Title: Macaca fascicularis ATP5F1B (ATP synthase subunit beta)

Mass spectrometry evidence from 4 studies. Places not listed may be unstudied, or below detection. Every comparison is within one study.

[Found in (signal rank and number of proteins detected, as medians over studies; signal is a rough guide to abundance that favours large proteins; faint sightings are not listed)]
cerebral cortex	no. 19 of 5300 (1 study)
sperm	no. 13 of 1500 (1 study)
spinal cord	no. 41 of 5200 (1 study)
liver	no. 53 of 4300 (1 study)

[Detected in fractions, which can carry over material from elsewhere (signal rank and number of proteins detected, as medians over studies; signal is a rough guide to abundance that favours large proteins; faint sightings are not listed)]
cerebral cortex, synaptosomes	no. 2 of 7900 (1 study)